## Pseudomonas aeruginosa ssuF (Putative molybdopterin-binding protein) [A0A0H2ZD44]

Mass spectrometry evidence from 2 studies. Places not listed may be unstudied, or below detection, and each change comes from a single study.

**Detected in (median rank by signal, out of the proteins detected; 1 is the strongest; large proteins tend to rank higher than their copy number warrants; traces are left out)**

pellicle biofilm: rank 670 of 1800 (1 study)
cultured cells: rank 2000 of 4400 (1 study)

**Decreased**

nutrient-replete growth vs 48 h nitrogen starvation, in Pseudomonas aeruginosa UCBPP-PA14 cells in MOPS minimal medium: 8.8x (n=4)